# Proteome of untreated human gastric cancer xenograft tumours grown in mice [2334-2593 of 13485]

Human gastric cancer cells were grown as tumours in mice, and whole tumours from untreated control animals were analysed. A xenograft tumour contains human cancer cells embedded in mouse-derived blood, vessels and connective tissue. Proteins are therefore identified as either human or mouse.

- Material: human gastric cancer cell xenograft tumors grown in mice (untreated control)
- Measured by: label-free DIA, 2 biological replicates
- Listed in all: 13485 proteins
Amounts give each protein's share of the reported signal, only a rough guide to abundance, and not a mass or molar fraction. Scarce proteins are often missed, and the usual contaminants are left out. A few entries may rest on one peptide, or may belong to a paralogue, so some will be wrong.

2334. E3 ubiquitin-protein ligase UBR5 (Ubr5) [Q80TP3] from Mus musculus: 64 ppm
2335. 3'-5' exoribonuclease HELZ2 (HELZ2) [Q9BYK8] from Homo sapiens: 64 ppm
2336. m7GpppX diphosphatase (DCPS) [Q96C86] from Homo sapiens: 64 ppm
2337. WASH complex subunit 4 (WASHC4) [Q2M389] from Homo sapiens: 64 ppm
2338. Kinesin-like protein KIF1B (KIF1B) [O60333] from Homo sapiens: 64 ppm
2339. Integrin alpha-3 (ITGA3) [P26006] from Homo sapiens: 64 ppm
2340. Prelamin-A/C (Lmna) [P48678] from Mus musculus: 64 ppm
2341. V-type proton ATPase catalytic subunit A (ATP6V1A) [P38606] from Homo sapiens: 64 ppm
2342. Amidophosphoribosyltransferase (PPAT) [Q06203] from Homo sapiens: 63 ppm
2343. Annexin A4 (Anxa4) [P97429] from Mus musculus: 63 ppm
2344. Sorting and assembly machinery component 50 homolog (SAMM50) [Q9Y512] from Homo sapiens: 63 ppm
2345. 3-beta-hydroxysteroid-Delta(8),Delta(7)-isomerase (EBP) [Q15125] from Homo sapiens: 63 ppm
2346. Ubiquitin carboxyl-terminal hydrolase 9X (USP9X) [Q93008] from Homo sapiens: 63 ppm
2347. TP53-binding protein 1 (TP53BP1) [Q12888] from Homo sapiens: 63 ppm
2348. Interferon-induced, double-stranded RNA-activated protein kinase (EIF2AK2) [P19525] from Homo sapiens: 63 ppm
2349. Ribosomal RNA small subunit methyltransferase NEP1 (EMG1) [Q92979] from Homo sapiens: 63 ppm
2350. Condensin-2 complex subunit G2 (NCAPG2) [Q86XI2] from Homo sapiens: 63 ppm
2351. Small ribosomal subunit protein eS1 (Rps3a) [P97351] from Mus musculus: 63 ppm
2352. Dedicator of cytokinesis protein 10 (DOCK10) [Q96BY6] from Homo sapiens: 63 ppm
2353. Cohesin subunit SA-1 (STAG1) [Q8WVM7] from Homo sapiens: 63 ppm
2354. Erlin-2 (ERLIN2) [O94905] from Homo sapiens: 63 ppm
2355. Elongation factor G, mitochondrial (GFM1) [Q96RP9] from Homo sapiens: 63 ppm
2356. Transducin-like enhancer protein 3 (TLE3) [Q04726] from Homo sapiens: 63 ppm
2357. Non-histone chromosomal protein HMG-17 (HMGN2) [P05204] from Homo sapiens: 63 ppm
2358. Golgi SNAP receptor complex member 1 (GOSR1) [O95249] from Homo sapiens: 63 ppm
2359. Conserved oligomeric Golgi complex subunit 3 (COG3) [Q96JB2] from Homo sapiens: 63 ppm
2360. Heterogeneous nuclear ribonucleoprotein L-like (Hnrnpll) [Q921F4] from Mus musculus: 63 ppm
2361. Intersectin-2 (ITSN2) [Q9NZM3] from Homo sapiens: 63 ppm
2362. Nucleosome assembly protein 1-like 4 (Nap1l4) [Q78ZA7] from Mus musculus: 63 ppm
2363. Mitochondrial import inner membrane translocase subunit TIM50 (TIMM50) [Q3ZCQ8] from Homo sapiens: 63 ppm
2364. Ubiquitin conjugation factor E4 B (UBE4B) [O95155] from Homo sapiens: 63 ppm
2365. Protein PRRC1 (PRRC1) [Q96M27] from Homo sapiens: 63 ppm
2366. Mapk-regulated corepressor-interacting protein 1 (MCRIP1) [C9JLW8] from Homo sapiens: 63 ppm
2367. Chromatin target of PRMT1 protein (CHTOP) [Q9Y3Y2] from Homo sapiens: 63 ppm
2368. Phenylalanine--tRNA ligase beta subunit (Farsb) [Q9WUA2] from Mus musculus: 63 ppm
2369. U6 snRNA-associated Sm-like protein LSm4 (Lsm4) [Q9QXA5] from Mus musculus: 63 ppm
2370. Unconventional myosin-IXb (Myo9b) [Q9QY06] from Mus musculus: 63 ppm
2371. Anaphase-promoting complex subunit 7 (ANAPC7) [Q9UJX3] from Homo sapiens: 63 ppm
2372. Protein unc-13 homolog B (UNC13B) [O14795] from Homo sapiens: 63 ppm
2373. NADH-ubiquinone oxidoreductase 75 kDa subunit, mitochondrial (NDUFS1) [P28331] from Homo sapiens: 63 ppm
2374. Small ribosomal subunit protein mS29 (DAP3) [P51398] from Homo sapiens: 63 ppm
2375. Dermatopontin (Dpt) [Q9QZZ6] from Mus musculus: 63 ppm
2376. Golgi resident protein GCP60 (Acbd3) [Q8BMP6] from Mus musculus: 63 ppm
2377. Ubiquitin-conjugating enzyme E2 E2 (UBE2E2) [Q96LR5] from Homo sapiens: 63 ppm
2378. Nucleolar protein 16 (NOP16) [Q9Y3C1] from Homo sapiens: 63 ppm
2379. UDP-glucose:glycoprotein glucosyltransferase 1 (Uggt1) [Q6P5E4] from Mus musculus: 63 ppm
2380. Heat shock 70 kDa protein 13 (HSPA13) [P48723] from Homo sapiens: 62 ppm
2381. Porphobilinogen deaminase (HMBS) [P08397] from Homo sapiens: 62 ppm
2382. Low-density lipoprotein receptor (LDLR) [P01130] from Homo sapiens: 62 ppm
2383. ADP-ribosylation factor-like protein 6-interacting protein 4 (ARL6IP4) [Q66PJ3] from Homo sapiens: 62 ppm
2384. mRNA export factor RAE1 (RAE1) [P78406] from Homo sapiens: 62 ppm
2385. RB1-inducible coiled-coil protein 1 (RB1CC1) [Q8TDY2] from Homo sapiens: 62 ppm
2386. Armadillo repeat-containing protein 1 (ARMC1) [Q9NVT9] from Homo sapiens: 62 ppm
2387. Isovaleryl-CoA dehydrogenase, mitochondrial (IVD) [P26440] from Homo sapiens: 62 ppm
2388. Protein SON (SON) [P18583] from Homo sapiens: 62 ppm
2389. Protein ELYS (AHCTF1) [Q8WYP5] from Homo sapiens: 62 ppm
2390. Thiol S-methyltransferase TMT1B (TMT1B) [Q6UX53] from Homo sapiens: 62 ppm
2391. [Pyruvate dehydrogenase [acetyl-transferring]]-phosphatase 1, mitochondrial (PDP1) [Q9P0J1] from Homo sapiens: 62 ppm
2392. UPF0598 protein C8orf82 (C8orf82) [Q6P1X6] from Homo sapiens: 62 ppm
2393. F-box only protein 38 (FBXO38) [Q6PIJ6] from Homo sapiens: 62 ppm
2394. RNA cytidine acetyltransferase (NAT10) [Q9H0A0] from Homo sapiens: 62 ppm
2395. Golgi-specific brefeldin A-resistance guanine nucleotide exchange factor 1 (GBF1) [Q92538] from Homo sapiens: 62 ppm
2396. 2-iminobutanoate/2-iminopropanoate deaminase (RIDA) [P52758] from Homo sapiens: 62 ppm
2397. Transducin beta-like protein 3 (TBL3) [Q12788] from Homo sapiens: 62 ppm
2398. Armadillo repeat-containing X-linked protein 2 (ARMCX2) [Q7L311] from Homo sapiens: 62 ppm
2399. ATPase family AAA domain-containing protein 3B (ATAD3B) [Q5T9A4] from Homo sapiens: 62 ppm
2400. Ig kappa chain V-II region 17S29.1 (P03976) from Mus musculus: 62 ppm
2401. Polyhomeotic-like protein 2 (PHC2) [Q8IXK0] from Homo sapiens: 62 ppm
2402. Cytosolic 10-formyltetrahydrofolate dehydrogenase (Aldh1l1) [Q8R0Y6] from Mus musculus: 62 ppm
2403. Peptidyl-prolyl cis-trans isomerase F, mitochondrial (PPIF) [P30405] from Homo sapiens: 62 ppm
2404. NADH dehydrogenase [ubiquinone] 1 beta subcomplex subunit 4 (Ndufb4) [Q9CQC7] from Mus musculus: 62 ppm
2405. RNA-binding protein 10 (RBM10) [P98175] from Homo sapiens: 61 ppm
2406. Transmembrane 9 superfamily member 4 (TM9SF4) [Q92544] from Homo sapiens: 61 ppm
2407. Lamina-associated polypeptide 2, isoforms beta/delta/epsilon/gamma (Tmpo) [Q61029] from Mus musculus: 61 ppm
2408. ELKS/Rab6-interacting/CAST family member 1 (ERC1) [Q8IUD2] from Homo sapiens: 61 ppm
2409. Ubiquitin-protein ligase E3A (UBE3A) [Q05086] from Homo sapiens: 61 ppm
2410. Protein transport protein Sec24D (SEC24D) [O94855] from Homo sapiens: 61 ppm
2411. Thiopurine S-methyltransferase (TPMT) [P51580] from Homo sapiens: 61 ppm
2412. Ig kappa chain V-III region PC 3741/TEPC 111 (P01660) from Mus musculus: 61 ppm
2413. Translocation protein SEC62 (SEC62) [Q99442] from Homo sapiens: 61 ppm
2414. EF-hand domain-containing protein D2 (Efhd2) [Q9D8Y0] from Mus musculus: 61 ppm
2415. Persulfide dioxygenase ETHE1, mitochondrial (ETHE1) [O95571] from Homo sapiens: 61 ppm
2416. Endoplasmic reticulum resident protein 29 (Erp29) [P57759] from Mus musculus: 61 ppm
2417. Protein FAM136A (FAM136A) [Q96C01] from Homo sapiens: 61 ppm
2418. Nuclear speckle splicing regulatory protein 1 (NSRP1) [Q9H0G5] from Homo sapiens: 61 ppm
2419. Ubiquitin-fold modifier-conjugating enzyme 1 (UFC1) [Q9Y3C8] from Homo sapiens: 61 ppm
2420. Importin subunit alpha-8 (KPNA7) [A9QM74] from Homo sapiens: 61 ppm
2421. Microtubule-associated protein RP/EB family member 2 (MAPRE2) [Q15555] from Homo sapiens: 61 ppm
2422. EGF-containing fibulin-like extracellular matrix protein 2 (Efemp2) [Q9WVJ9] from Mus musculus: 61 ppm
2423. Schlafen family member 5 (Slfn5) [Q8CBA2] from Mus musculus: 61 ppm
2424. Rho GTPase-activating protein 18 (ARHGAP18) [Q8N392] from Homo sapiens: 61 ppm
2425. Peroxisomal membrane protein PEX14 (PEX14) [O75381] from Homo sapiens: 61 ppm
2426. Golgin subfamily A member 5 (GOLGA5) [Q8TBA6] from Homo sapiens: 61 ppm
2427. Coiled-coil domain-containing protein 50 (CCDC50) [Q8IVM0] from Homo sapiens: 61 ppm
2428. Clathrin heavy chain 1 (Cltc) [Q68FD5] from Mus musculus: 61 ppm
2429. HBS1-like protein (HBS1L) [Q9Y450] from Homo sapiens: 61 ppm
2430. Nucleobindin-1 (NUCB1) [Q02818] from Homo sapiens: 61 ppm
2431. Cytoplasmic 60S subunit biogenesis factor ZNF622 (ZNF622) [Q969S3] from Homo sapiens: 61 ppm
2432. Dyslexia-associated protein KIAA0319-like protein (KIAA0319L) [Q8IZA0] from Homo sapiens: 61 ppm
2433. SWI/SNF complex subunit SMARCC2 (SMARCC2) [Q8TAQ2] from Homo sapiens: 61 ppm
2434. Tubulin--tyrosine ligase-like protein 12 (TTLL12) [Q14166] from Homo sapiens: 61 ppm
2435. Mitochondrial carrier homolog 1 (MTCH1) [Q9NZJ7] from Homo sapiens: 61 ppm
2436. 2-aminoethanethiol dioxygenase (ADO) [Q96SZ5] from Homo sapiens: 61 ppm
2437. Galactosylgalactosylxylosylprotein 3-beta-glucuronosyltransferase 3 (B3GAT3) [O94766] from Homo sapiens: 61 ppm
2438. MYG1 exonuclease (MYG1) [Q9HB07] from Homo sapiens: 61 ppm
2439. Vacuolar protein sorting-associated protein 16 homolog (VPS16) [Q9H269] from Homo sapiens: 61 ppm
2440. Telomerase RNA component interacting RNase (TRIR) [Q9BQ61] from Homo sapiens: 61 ppm
2441. Mannose-6-phosphate isomerase (MPI) [P34949] from Homo sapiens: 60 ppm
2442. COP9 signalosome complex subunit 4 (COPS4) [Q9BT78] from Homo sapiens: 60 ppm
2443. Splicing factor 3A subunit 2 (SF3A2) [Q15428] from Homo sapiens: 60 ppm
2444. O-phosphoseryl-tRNA(Sec) selenium transferase (SEPSECS) [Q9HD40] from Homo sapiens: 60 ppm
2445. Syntaxin-12 (Stx12) [Q9ER00] from Mus musculus: 60 ppm
2446. Charged multivesicular body protein 2a (CHMP2A) [O43633] from Homo sapiens: 60 ppm
2447. Medium-chain specific acyl-CoA dehydrogenase, mitochondrial (ACADM) [P11310] from Homo sapiens: 60 ppm
2448. Sorbitol dehydrogenase (SORD) [Q00796] from Homo sapiens: 60 ppm
2449. ATP-dependent RNA helicase DDX18 (DDX18) [Q9NVP1] from Homo sapiens: 60 ppm
2450. Thimet oligopeptidase (THOP1) [P52888] from Homo sapiens: 60 ppm
2451. Protein-lysine 6-oxidase (LOX) [P28300] from Homo sapiens: 60 ppm
2452. Aminopeptidase B (RNPEP) [Q9H4A4] from Homo sapiens: 60 ppm
2453. Stomatin-like protein 2, mitochondrial (STOML2) [Q9UJZ1] from Homo sapiens: 60 ppm
2454. Protein FAM118B (FAM118B) [Q9BPY3] from Homo sapiens: 60 ppm
2455. Argininosuccinate lyase (Asl) [Q91YI0] from Mus musculus: 60 ppm
2456. 5'-AMP-activated protein kinase catalytic subunit alpha-1 (PRKAA1) [Q13131] from Homo sapiens: 60 ppm
2457. Syntaxin-binding protein 3 (STXBP3) [O00186] from Homo sapiens: 60 ppm
2458. Probable ATP-dependent RNA helicase DDX46 (DDX46) [Q7L014] from Homo sapiens: 60 ppm
2459. Abl interactor 1 (Abi1) [Q8CBW3] from Mus musculus: 60 ppm
2460. Heat shock 70 kDa protein 14 (HSPA14) [Q0VDF9] from Homo sapiens: 60 ppm
2461. TBC1 domain family member 9B (TBC1D9B) [Q66K14] from Homo sapiens: 60 ppm
2462. PDZ domain-containing protein GIPC1 (GIPC1) [O14908] from Homo sapiens: 60 ppm
2463. Phosphomevalonate kinase (PMVK) [Q15126] from Homo sapiens: 60 ppm
2464. Tyrosine-protein kinase ABL1 (ABL1) [P00519] from Homo sapiens: 59 ppm
2465. CD63 antigen (CD63) [P08962] from Homo sapiens: 59 ppm
2466. Utrophin (UTRN) [P46939] from Homo sapiens: 59 ppm
2467. Ankyrin repeat- and BTB/POZ domain-containing protein 3 (ABTB3) [A6QL63] from Homo sapiens: 59 ppm
2468. AF4/FMR2 family member 4 (AFF4) [Q9UHB7] from Homo sapiens: 59 ppm
2469. Probable ATP-dependent RNA helicase DDX23 (DDX23) [Q9BUQ8] from Homo sapiens: 59 ppm
2470. Pre-mRNA 3'-end-processing factor FIP1 (Fip1l1) [Q9D824] from Mus musculus: 59 ppm
2471. SUZ RNA-binding domain-containing (SZRD1) [Q7Z422] from Homo sapiens: 59 ppm
2472. Acetoacetyl-CoA synthetase (AACS) [Q86V21] from Homo sapiens: 59 ppm
2473. Mediator of RNA polymerase II transcription subunit 31 (MED31) [Q9Y3C7] from Homo sapiens: 59 ppm
2474. Transcription initiation factor TFIID subunit 6 (TAF6) [P49848] from Homo sapiens: 59 ppm
2475. tRNA (guanine(27)-N(2))-dimethyltransferase (TRMT1L) [Q7Z2T5] from Homo sapiens: 59 ppm
2476. Uncharacterized protein FLJ45252 (Q6ZSR9) from Homo sapiens: 59 ppm
2477. Integrin alpha-2 (ITGA2) [P17301] from Homo sapiens: 59 ppm
2478. SNW domain-containing protein 1 (SNW1) [Q13573] from Homo sapiens: 59 ppm
2479. Cathepsin Z (Ctsz) [Q9WUU7] from Mus musculus: 59 ppm
2480. A-kinase anchor protein 9 (AKAP9) [Q99996] from Homo sapiens: 59 ppm
2481. Protein S100-A4 (S100a4) [P07091] from Mus musculus: 59 ppm
2482. Interferon-induced protein 44 (Ifi44) [Q8BV66] from Mus musculus: 59 ppm
2483. Transcriptional coactivator YAP1 (YAP1) [P46937] from Homo sapiens: 59 ppm
2484. Nuclear factor NF-kappa-B p100 subunit (NFKB2) [Q00653] from Homo sapiens: 59 ppm
2485. Replication protein A 32 kDa subunit (RPA2) [P15927] from Homo sapiens: 59 ppm
2486. Serine/threonine-protein kinase PAK 1 (PAK1) [Q13153] from Homo sapiens: 59 ppm
2487. Heterogeneous nuclear ribonucleoprotein M (Hnrnpm) [Q9D0E1] from Mus musculus: 59 ppm
2488. Cell division cycle and apoptosis regulator protein 1 (CCAR1) [Q8IX12] from Homo sapiens: 59 ppm
2489. MMS19 nucleotide excision repair protein homolog (MMS19) [Q96T76] from Homo sapiens: 59 ppm
2490. Cytoskeleton-associated protein 4 (Ckap4) [Q8BMK4] from Mus musculus: 59 ppm
2491. Lysophospholipid acyltransferase LPCAT4 (LPCAT4) [Q643R3] from Homo sapiens: 59 ppm
2492. Ketosamine-3-kinase (FN3KRP) [Q9HA64] from Homo sapiens: 59 ppm
2493. UMP-CMP kinase 2, mitochondrial (Cmpk2) [Q3U5Q7] from Mus musculus: 59 ppm
2494. Bisphosphoglycerate mutase (Bpgm) [P15327] from Mus musculus: 59 ppm
2495. Large ribosomal subunit protein mL43 (MRPL43) [Q8N983] from Homo sapiens: 59 ppm
2496. A-kinase anchor protein 12 (AKAP12) [Q02952] from Homo sapiens: 59 ppm
2497. Cytochrome c oxidase subunit 6B1 (Cox6b1) [P56391] from Mus musculus: 58 ppm
2498. Toll-interacting protein (TOLLIP) [Q9H0E2] from Homo sapiens: 58 ppm
2499. Urokinase-type plasminogen activator (PLAU) [P00749] from Homo sapiens: 58 ppm
2500. Sequestosome-1 (SQSTM1) [Q13501] from Homo sapiens: 58 ppm
2501. Phosphatidylinositol 4-kinase type 2-alpha (PI4K2A) [Q9BTU6] from Homo sapiens: 58 ppm
2502. Beta-parvin (Parvb) [Q9ES46] from Mus musculus: 58 ppm
2503. Copper transport protein ATOX1 (Atox1) [O08997] from Mus musculus: 58 ppm
2504. mRNA decay activator protein ZFP36L1 (ZFP36L1) [Q07352] from Homo sapiens: 58 ppm
2505. Serine/threonine-protein phosphatase 2A 56 kDa regulatory subunit epsilon isoform (PPP2R5E) [Q16537] from Homo sapiens: 58 ppm
2506. Heme-binding protein 2 (HEBP2) [Q9Y5Z4] from Homo sapiens: 58 ppm
2507. Host cell factor 1 (HCFC1) [P51610] from Homo sapiens: 58 ppm
2508. Guanylate-binding protein 1 (Gbp1) [Q01514] from Mus musculus: 58 ppm
2509. Carnitine O-acetyltransferase (CRAT) [P43155] from Homo sapiens: 58 ppm
2510. Nuclear pore complex protein Nup205 (NUP205) [Q92621] from Homo sapiens: 58 ppm
2511. NADH dehydrogenase [ubiquinone] 1 subunit C2 (NDUFC2) [O95298] from Homo sapiens: 58 ppm
2512. Peptidyl-prolyl cis-trans isomerase D (PPID) [Q08752] from Homo sapiens: 58 ppm
2513. GMP reductase 2 (GMPR2) [Q9P2T1] from Homo sapiens: 58 ppm
2514. RNA helicase aquarius (AQR) [O60306] from Homo sapiens: 58 ppm
2515. Pachytene checkpoint protein 2 homolog (TRIP13) [Q15645] from Homo sapiens: 58 ppm
2516. c-Myc-binding protein (MYCBP) [Q99417] from Homo sapiens: 58 ppm
2517. High affinity immunoglobulin epsilon receptor subunit gamma (Fcer1g) [P20491] from Mus musculus: 58 ppm
2518. Dolichol-phosphate mannosyltransferase subunit 3 (DPM3) [Q9P2X0] from Homo sapiens: 58 ppm
2519. Torsin-1A-interacting protein 1 (TOR1AIP1) [Q5JTV8] from Homo sapiens: 58 ppm
2520. Complement C5 (C5) [P06684] from Mus musculus: 58 ppm
2521. Ribonucleoside-diphosphate reductase subunit M2 (RRM2) [P31350] from Homo sapiens: 58 ppm
2522. Phosphatidylinositol 4-kinase beta (PI4KB) [Q9UBF8] from Homo sapiens: 58 ppm
2523. Tyrosine-protein phosphatase non-receptor type 23 (PTPN23) [Q9H3S7] from Homo sapiens: 58 ppm
2524. BAR/IMD domain-containing adapter protein 2 (BAIAP2) [Q9UQB8] from Homo sapiens: 58 ppm
2525. NADH dehydrogenase [ubiquinone] 1 beta subcomplex subunit 4 (NDUFB4) [O95168] from Homo sapiens: 58 ppm
2526. Proteasomal ATPase-associated factor 1 (PAAF1) [Q9BRP4] from Homo sapiens: 58 ppm
2527. Immunoglobulin kappa variable 4-1 (IGKV4-1) [P06312] from Homo sapiens: 58 ppm
2528. Luc7-like protein 3 (Luc7l3) [Q5SUF2] from Mus musculus: 58 ppm
2529. AP-2 complex subunit alpha-2 (AP2A2) [O94973] from Homo sapiens: 58 ppm
2530. Lamin-B1 (Lmnb1) [P14733] from Mus musculus: 57 ppm
2531. GTP-binding protein Rheb (Rheb) [Q921J2] from Mus musculus: 57 ppm
2532. RUN and FYVE domain-containing protein 1 (RUFY1) [Q96T51] from Homo sapiens: 57 ppm
2533. Pro-cathepsin H (Ctsh) [P49935] from Mus musculus: 57 ppm
2534. GTP:AMP phosphotransferase AK3, mitochondrial (AK3) [Q9UIJ7] from Homo sapiens: 57 ppm
2535. Bifunctional 3'-phosphoadenosine 5'-phosphosulfate synthase 1 (PAPSS1) [O43252] from Homo sapiens: 57 ppm
2536. Thioredoxin reductase 2, mitochondrial (TXNRD2) [Q9NNW7] from Homo sapiens: 57 ppm
2537. Amino acid transporter heavy chain SLC3A2 (SLC3A2) [P08195] from Homo sapiens: 57 ppm
2538. Guanine nucleotide-binding protein-like 1 (GNL1) [P36915] from Homo sapiens: 57 ppm
2539. Cleavage stimulation factor subunit 2 tau variant (CSTF2T) [Q9H0L4] from Homo sapiens: 57 ppm
2540. Tyrosine-protein kinase SYK (Syk) [P48025] from Mus musculus: 57 ppm
2541. Proteasome assembly chaperone 2 (PSMG2) [Q969U7] from Homo sapiens: 57 ppm
2542. L-aminoadipate-semialdehyde dehydrogenase-phosphopantetheinyl transferase (AASDHPPT) [Q9NRN7] from Homo sapiens: 57 ppm
2543. Peroxisomal targeting signal 1 receptor (PEX5) [P50542] from Homo sapiens: 57 ppm
2544. Seipin (BSCL2) [Q96G97] from Homo sapiens: 57 ppm
2545. Myosin-binding protein C, fast-type (Mybpc2) [Q5XKE0] from Mus musculus: 57 ppm
2546. DNA polymerase delta subunit 3 (POLD3) [Q15054] from Homo sapiens: 57 ppm
2547. Metalloreductase STEAP3 (STEAP3) [Q658P3] from Homo sapiens: 57 ppm
2548. E3 ubiquitin-protein ligase RNF213 (RNF213) [Q63HN8] from Homo sapiens: 57 ppm
2549. Electrogenic aspartate/glutamate antiporter SLC25A12, mitochondrial (SLC25A12) [O75746] from Homo sapiens: 57 ppm
2550. NADH dehydrogenase [ubiquinone] 1 alpha subcomplex assembly factor 4 (NDUFAF4) [Q9P032] from Homo sapiens: 57 ppm
2551. Procathepsin L (CTSL) [P07711] from Homo sapiens: 57 ppm
2552. Protein MIX23 (MIX23) [Q4VC31] from Homo sapiens: 57 ppm
2553. Beta-2-syntrophin (SNTB2) [Q13425] from Homo sapiens: 57 ppm
2554. Disks large homolog 5 (DLG5) [Q8TDM6] from Homo sapiens: 57 ppm
2555. DDRGK domain-containing protein 1 (DDRGK1) [Q96HY6] from Homo sapiens: 57 ppm
2556. Aspartate aminotransferase, mitochondrial (Got2) [P05202] from Mus musculus: 57 ppm
2557. Importin-4 (IPO4) [Q8TEX9] from Homo sapiens: 57 ppm
2558. H/ACA ribonucleoprotein complex subunit 2 (NHP2) [Q9NX24] from Homo sapiens: 57 ppm
2559. Transcriptional repressor NF-X1 (NFX1) [Q12986] from Homo sapiens: 57 ppm
2560. Nucleus accumbens-associated protein 1 (NACC1) [Q96RE7] from Homo sapiens: 57 ppm
2561. N-acylneuraminate cytidylyltransferase (CMAS) [Q8NFW8] from Homo sapiens: 57 ppm
2562. F-BAR domain only protein 2 (FCHO2) [Q0JRZ9] from Homo sapiens: 57 ppm
2563. Protein mono-ADP-ribosyltransferase PARP9 (Parp9) [Q8CAS9] from Mus musculus: 57 ppm
2564. Uridine 5'-monophosphate synthase (UMPS) [P11172] from Homo sapiens: 56 ppm
2565. Ribosomal L1 domain-containing protein 1 (Rsl1d1) [Q8BVY0] from Mus musculus: 56 ppm
2566. RWD domain-containing protein 1 (Rwdd1) [Q9CQK7] from Mus musculus: 56 ppm
2567. Anoctamin-10 (ANO10) [Q9NW15] from Homo sapiens: 56 ppm
2568. Aladin (AAAS) [Q9NRG9] from Homo sapiens: 56 ppm
2569. Protein diaphanous homolog 3 (DIAPH3) [Q9NSV4] from Homo sapiens: 56 ppm
2570. Haloacid dehalogenase-like hydrolase domain-containing protein 2 (HDHD2) [Q9H0R4] from Homo sapiens: 56 ppm
2571. Trifunctional enzyme subunit beta, mitochondrial (Hadhb) [Q99JY0] from Mus musculus: 56 ppm
2572. Dehydrogenase/reductase SDR family member 4 (DHRS4) [Q9BTZ2] from Homo sapiens: 56 ppm
2573. Inorganic pyrophosphatase 2, mitochondrial (PPA2) [Q9H2U2] from Homo sapiens: 56 ppm
2574. Mitochondrial ribonuclease P catalytic subunit (PRORP) [O15091] from Homo sapiens: 56 ppm
2575. Polyribonucleotide nucleotidyltransferase 1, mitochondrial (PNPT1) [Q8TCS8] from Homo sapiens: 56 ppm
2576. Angiomotin-like protein 1 (AMOTL1) [Q8IY63] from Homo sapiens: 56 ppm
2577. V-type proton ATPase subunit G 1 (ATP6V1G1) [O75348] from Homo sapiens: 56 ppm
2578. Brefeldin A-inhibited guanine nucleotide-exchange protein 2 (ARFGEF2) [Q9Y6D5] from Homo sapiens: 56 ppm
2579. Neprilysin (MME) [P08473] from Homo sapiens: 56 ppm
2580. Eukaryotic translation initiation factor 2A (EIF2A) [Q9BY44] from Homo sapiens: 56 ppm
2581. TBC1 domain family member 2B (Tbc1d2b) [Q3U0J8] from Mus musculus: 56 ppm
2582. E3 ubiquitin-protein ligase CHIP (STUB1) [Q9UNE7] from Homo sapiens: 56 ppm
2583. S-formylglutathione hydrolase (Esd) [Q9R0P3] from Mus musculus: 56 ppm
2584. Apolipoprotein C-IV (Apoc4) [Q61268] from Mus musculus: 56 ppm
2585. Isocitrate dehydrogenase [NAD] subunit beta, mitochondrial (IDH3B) [O43837] from Homo sapiens: 56 ppm
2586. Putative E3 ubiquitin-protein ligase UBR7 (UBR7) [Q8N806] from Homo sapiens: 56 ppm
2587. High mobility group nucleosome-binding domain-containing protein 4 (HMGN4) [O00479] from Homo sapiens: 56 ppm
2588. tRNA-dihydrouridine(47) synthase [NAD(P)(+)]-like (DUS3L) [Q96G46] from Homo sapiens: 56 ppm
2589. TAR DNA-binding protein 43 (TARDBP) [Q13148] from Homo sapiens: 56 ppm
2590. Proteasome subunit beta type-6 (Psmb6) [Q60692] from Mus musculus: 56 ppm
2591. Disco-interacting protein 2 homolog B (DIP2B) [Q9P265] from Homo sapiens: 56 ppm
2592. NADH dehydrogenase [ubiquinone] 1 alpha subcomplex subunit 12 (Ndufa12) [Q7TMF3] from Mus musculus: 56 ppm
2593. Stromal membrane-associated protein 1 (Smap1) [Q91VZ6] from Mus musculus: 56 ppm